**Proteome of human BT-12 atypical teratoid/rhabdoid tumor cells treated with control siRNA (rows 1–470 of 2350)**

BT-12 is a cell line from an atypical teratoid/rhabdoid tumor, an aggressive infant brain cancer defined by loss of the chromatin-remodeling subunit SMARCB1. These cells were grown as monolayers in serum-containing medium and transfected for 72 hours with a non-targeting control siRNA pool. They served as the reference for a KIF3A knockdown that disrupts primary cilia.

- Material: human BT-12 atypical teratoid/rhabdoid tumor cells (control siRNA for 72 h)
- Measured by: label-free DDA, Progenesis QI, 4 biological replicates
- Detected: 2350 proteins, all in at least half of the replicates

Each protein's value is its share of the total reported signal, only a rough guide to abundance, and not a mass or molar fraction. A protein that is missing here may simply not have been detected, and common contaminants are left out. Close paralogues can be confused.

1. KRT8  4.6%
2. ACTB  4%
3. KRT18  2.9%
4. GAPDH  1.8%
5. ATP5F1B  1.6%
6. EEF1A1  1.4%
7. HSPD1  1.4%
8. ATP5F1A  1.4%
9. ENO1  1.3%
10. VIM  1.3%
11. TUBA1C  1%
12. HSPA9  0.99%
13. HSPA8  0.94%
14. PKM  0.93%
15. KRT7  0.92%
16. HSP90AA1  0.86%
17. HSPA5  0.85%
18. TUBB  0.81%
19. ANXA2  0.78%
20. KRT19  0.74%
21. CAT  0.71%
22. MDH2  0.7%
23. LMNA  0.69%
24. LDHA  0.65%
25. VDAC1  0.62%
26. NPM1  0.61%
27. EEF2  0.61%
28. H4C1  0.6%
29. PLEC  0.6%
30. SLC3A2  0.59%
31. HSP90AB1  0.56%
32. ACTN1  0.56%
33. HSP90B1  0.55%
34. HNRNPA2B1  0.55%
35. FLNB  0.54%
36. MYOF  0.52%
37. CALR  0.52%
38. CLTC  0.49%
39. ENO2  0.47%
40. ACTN4  0.44%
41. LDHB  0.42%
42. PPIA  0.42%
43. HNRNPA1  0.42%
44. NCL  0.41%
45. LRPPRC  0.41%
46. ALDOA  0.41%
47. TKT  0.39%
48. HNRNPK  0.39%
49. CSE1L  0.38%
50. AHNAK  0.38%
51. PDIA3  0.36%
52. TPI1  0.35%
53. UQCRC1  0.34%
54. SLC25A6  0.34%
55. HNRNPU  0.34%
56. VDAC2  0.32%
57. RACK1  0.31%
58. H2AC20  0.31%
59. ACO2  0.3%
60. CANX  0.29%
61. AHNAK2  0.29%
62. P4HB  0.28%
63. FASN  0.27%
64. VCL  0.27%
65. C1QBP  0.27%
66. YWHAZ  0.27%
67. TFRC  0.26%
68. TUBB6  0.26%
69. PHB1  0.25%
70. CCT8  0.25%
71. TUFM  0.24%
72. HNRNPH1  0.24%
73. PGAM1  0.24%
74. GOT2  0.23%
75. PFN1  0.23%
76. KPNA4  0.23%
77. SDHA  0.22%
78. FLNA  0.22%
79. ANXA6  0.22%
80. WARS1  0.22%
81. RPS27A  0.22%
82. ANXA1  0.22%
83. PHB2  0.22%
84. GANAB  0.21%
85. CFL1  0.21%
86. PDIA6  0.21%
87. RAN  0.21%
88. VCP  0.21%
89. PYGB  0.21%
90. DPYSL2  0.2%
91. UQCRC2  0.2%
92. PTBP1  0.2%
93. HNRNPA3  0.2%
94. CCT3  0.19%
95. H2BC21  0.19%
96. FHL1  0.19%
97. EIF4A1  0.19%
98. GPI  0.19%
99. TCP1  0.19%
100. DHX9  0.18%
101. HADHA  0.18%
102. PRDX3  0.18%
103. PRDX1  0.18%
104. NQO1  0.18%
105. CCT6A  0.18%
106. RPSA  0.18%
107. PLS3  0.17%
108. PGK1  0.17%
109. RPS3  0.17%
110. NME2  0.16%
111. UBA1  0.16%
112. HSPA4  0.16%
113. CCT2  0.16%
114. TRAP1  0.16%
115. CCT4  0.16%
116. MYH9  0.16%
117. CCT5  0.15%
118. XRCC5  0.15%
119. RPLP0  0.15%
120. EEF1G  0.15%
121. XRCC6  0.15%
122. OAT  0.15%
123. GNAS  0.15%
124. SLC25A3  0.15%
125. CCT7  0.14%
126. HSPA1B  0.14%
127. AK2  0.14%
128. LGALS3  0.14%
129. ATP5PO  0.14%
130. SYNCRIP  0.14%
131. YWHAE  0.13%
132. FH  0.13%
133. TAGLN2  0.13%
134. KPNB1  0.13%
135. HNRNPL  0.13%
136. H2BC18  0.12%
137. SERPINH1  0.12%
138. MATR3  0.12%
139. MVP  0.12%
140. HSD17B4  0.12%
141. NARS1  0.12%
142. ATP1A1  0.12%
143. WDR1  0.12%
144. NCLN  0.12%
145. NDUFS1  0.12%
146. SFPQ  0.12%
147. CD44  0.12%
148. CTSD  0.12%
149. VDAC3  0.12%
150. RAB7A  0.11%
151. ILF2  0.11%
152. IMMT  0.11%
153. HNRNPM  0.11%
154. ATP5PD  0.11%
155. NMES1  0.11%
156. HADHB  0.11%
157. PA2G4  0.11%
158. RPN1  0.11%
159. DLD  0.11%
160. CRABP2  0.11%
161. RPL12  0.11%
162. OGDH  0.11%
163. ATP5F1C  0.11%
164. DDX17  0.11%
165. ACAT1  0.11%
166. RPL4  0.1%
167. MDH1  0.1%
168. DYNC1H1  0.1%
169. EZR  0.1%
170. DSP  0.1%
171. TUBB4B  0.1%
172. SRSF1  0.1%
173. SFN  0.1%
174. PPIB  0.1%
175. KYNU  0.098%
176. EPRS1  0.098%
177. DDX39A  0.098%
178. MTHFD1  0.097%
179. SLC25A5  0.097%
180. CSTB  0.096%
181. PC  0.095%
182. RPL3  0.094%
183. RPN2  0.094%
184. HYOU1  0.093%
185. MX1  0.093%
186. GOT1  0.093%
187. ETFA  0.093%
188. PRDX4  0.091%
189. PAICS  0.09%
190. AIFM1  0.09%
191. ECHS1  0.089%
192. RPS3A  0.089%
193. NDUFS3  0.089%
194. DDX3X  0.088%
195. IDH3A  0.088%
196. HNRNPAB  0.088%
197. PDHB  0.088%
198. ETFB  0.087%
199. NAP1L1  0.087%
200. HNRNPDL  0.086%
201. GRHPR  0.086%
202. PPA1  0.085%
203. PRKDC  0.085%
204. RPS4X  0.085%
205. NNT  0.084%
206. HEXB  0.083%
207. RUVBL1  0.082%
208. RARS1  0.082%
209. SND1  0.082%
210. GSTP1  0.081%
211. COX4I1  0.081%
212. PRKCSH  0.081%
213. PDIA4  0.08%
214. RPL5  0.08%
215. PDHA1  0.08%
216. FKBP4  0.079%
217. SUCLA2  0.078%
218. HSD17B10  0.078%
219. PCBP1  0.077%
220. ACAA2  0.077%
221. YWHAQ  0.076%
222. PABPC4  0.076%
223. PABPC1  0.075%
224. DLAT  0.075%
225. PRDX5  0.075%
226. RUVBL2  0.074%
227. TRIM28  0.074%
228. ACADVL  0.073%
229. RAB1A  0.072%
230. DARS1  0.072%
231. ATP5PB  0.071%
232. PSMA7  0.071%
233. IARS1  0.071%
234. RPS12  0.071%
235. LMNB1  0.071%
236. PPP1CA  0.07%
237. NDUFV1  0.07%
238. GPRC5A  0.069%
239. ALDH7A1  0.069%
240. AHCY  0.069%
241. SNRNP200  0.069%
242. EFTUD2  0.068%
243. HSPE1  0.068%
244. RPS2  0.068%
245. RBBP7  0.068%
246. GNB1  0.067%
247. DDOST  0.067%
248. SF3B3  0.066%
249. DLST  0.066%
250. PLIN3  0.066%
251. FUS  0.066%
252. ASS1  0.066%
253. CS  0.065%
254. ALDH1B1  0.065%
255. PPL  0.065%
256. NCEH1  0.064%
257. ACLY  0.064%
258. LONP1  0.063%
259. TOMM40  0.063%
260. SFXN1  0.063%
261. ERP29  0.062%
262. ILF3  0.062%
263. SLC4A7  0.062%
264. DBN1  0.062%
265. COPB2  0.061%
266. PEBP1  0.061%
267. STIP1  0.06%
268. ACADM  0.06%
269. EIF5A  0.06%
270. HNRNPD  0.06%
271. DDB1  0.06%
272. STOML2  0.06%
273. ATIC  0.06%
274. SLC7A5  0.06%
275. NONO  0.059%
276. YWHAG  0.058%
277. PFKP  0.058%
278. OCIAD2  0.058%
279. TMPO  0.058%
280. YWHAB  0.058%
281. NDUFS2  0.058%
282. ME2  0.058%
283. HACL1  0.057%
284. CAV1  0.057%
285. RAB33B  0.057%
286. GDI2  0.057%
287. RPS8  0.057%
288. RTN4  0.056%
289. TARS1  0.056%
290. RDX  0.056%
291. PRMT1  0.056%
292. SUCLG1  0.056%
293. HSPA4L  0.056%
294. YBX1  0.055%
295. ALDOC  0.055%
296. PARK7  0.055%
297. DDX5  0.055%
298. LGALS1  0.055%
299. CYB5B  0.055%
300. CORO1C  0.054%
301. COX5B  0.054%
302. HNRNPA0  0.054%
303. PSMA6  0.054%
304. GARS1  0.054%
305. LMAN1  0.053%
306. EEF1D  0.053%
307. RAB11B  0.053%
308. G3BP1  0.053%
309. PRMT5  0.053%
310. KARS1  0.052%
311. RPS15A  0.052%
312. AARS1  0.052%
313. PRPF19  0.052%
314. RPL13  0.052%
315. MARS1  0.051%
316. SSB  0.051%
317. IPO7  0.05%
318. RPL7  0.05%
319. LAP3  0.05%
320. RPL9  0.05%
321. IPO5  0.05%
322. IQGAP1  0.05%
323. KHSRP  0.05%
324. RPS7  0.05%
325. PRDX2  0.05%
326. EIF3B  0.049%
327. RPS19  0.049%
328. EIF2S3  0.049%
329. CCDC51  0.049%
330. RPL18A  0.049%
331. RPS16  0.049%
332. ACOT7  0.049%
333. SHMT2  0.049%
334. COTL1  0.049%
335. PSME2  0.048%
336. PSME1  0.048%
337. MYH10  0.048%
338. CYCS  0.048%
339. LMAN2  0.048%
340. CYC1  0.048%
341. S100A10  0.048%
342. FAT1  0.048%
343. SAMM50  0.047%
344. RPS10  0.047%
345. PSMD2  0.047%
346. DDX1  0.047%
347. IGF2R  0.047%
348. ACSL4  0.047%
349. RPS14  0.047%
350. RPL27A  0.046%
351. UGGT1  0.046%
352. ATP5MG  0.046%
353. APEX1  0.046%
354. ITGB1  0.046%
355. PRPF8  0.046%
356. RPS17  0.046%
357. DSTN  0.045%
358. NDUFA10  0.045%
359. EIF3A  0.045%
360. MT-CO2  0.045%
361. CAPZB  0.045%
362. LARS1  0.045%
363. HLA-A  0.044%
364. HNRNPUL2  0.044%
365. PDCD6IP  0.044%
366. PSMB1  0.043%
367. MIF  0.043%
368. PSMA2  0.043%
369. RTL1  0.043%
370. GLUD1  0.043%
371. ALDH18A1  0.043%
372. KHDRBS1  0.043%
373. RPL30  0.042%
374. RPL22  0.042%
375. PCNA  0.042%
376. PSMD1  0.042%
377. PTGES  0.042%
378. UQCRFS1  0.042%
379. RPL27  0.042%
380. RPS6  0.042%
381. PSMA1  0.041%
382. PTGIS  0.041%
383. NACA  0.041%
384. CAPN2  0.041%
385. SRSF7  0.041%
386. PRDX6  0.04%
387. MCM3  0.04%
388. UGDH  0.04%
389. EIF6  0.04%
390. EEF1B2  0.039%
391. DHX15  0.039%
392. CBR1  0.039%
393. SOD2  0.039%
394. SSBP1  0.039%
395. RPL23A  0.039%
396. RPLP1  0.039%
397. TOMM70  0.039%
398. LETM1  0.039%
399. HNRNPF  0.038%
400. CAPZA2  0.038%
401. NIPSNAP1  0.038%
402. FARSB  0.038%
403. ERO1A  0.038%
404. GDI1  0.038%
405. NT5C2  0.038%
406. RPL15  0.038%
407. ARHGDIA  0.038%
408. COPA  0.038%
409. ACTR3  0.038%
410. RBMX  0.037%
411. GTF2I  0.037%
412. PHGDH  0.037%
413. PGD  0.037%
414. ST13  0.037%
415. SF3A1  0.037%
416. PNPT1  0.037%
417. PSMA5  0.037%
418. XPO1  0.036%
419. ARF4  0.036%
420. MCM7  0.036%
421. RAB2A  0.036%
422. DDX39B  0.036%
423. RANGAP1  0.036%
424. LMO7  0.036%
425. SDHB  0.036%
426. YARS1  0.035%
427. PLS1  0.035%
428. EIF4A3  0.035%
429. MCM2  0.035%
430. MACROH2A1  0.035%
431. ECH1  0.035%
432. GMDS  0.035%
433. RPS18  0.035%
434. LGALS3BP  0.035%
435. GM2A  0.035%
436. PAPSS2  0.034%
437. AP2B1  0.034%
438. NPEPPS  0.034%
439. U2AF2  0.034%
440. SLC25A12  0.034%
441. RANBP2  0.034%
442. PSMD11  0.034%
443. COX6B1  0.034%
444. TRMU  0.034%
445. AP1B1  0.034%
446. PSAP  0.033%
447. KPNA2  0.033%
448. EIF3D  0.033%
449. TMED10  0.033%
450. CAPZA1  0.033%
451. RPL23  0.032%
452. IDH3B  0.032%
453. SF3B1  0.032%
454. RPL11  0.032%
455. COPG1  0.032%
456. NOMO2  0.032%
457. RTCB  0.032%
458. HSPH1  0.032%
459. ELAVL1  0.032%
460. IMPDH2  0.032%
461. MCM6  0.032%
462. SLC1A5  0.032%
463. TXN  0.031%
464. PSMC2  0.031%
465. SLIRP  0.031%
466. SLC25A13  0.031%
467. PSMC1  0.031%
468. RPS20  0.031%
469. RAB5C  0.031%
470. HNRNPH3  0.031%

Keratins 8 and 18, together with vimentin, are among the most abundant proteins. This fits the mixed epithelial and mesenchymal marker profile typical of rhabdoid tumor cells. The rest of the top of the list is dominated by actin, glycolytic enzymes, chaperones and mitochondrial ATP synthase, as expected for a whole-cell lysate.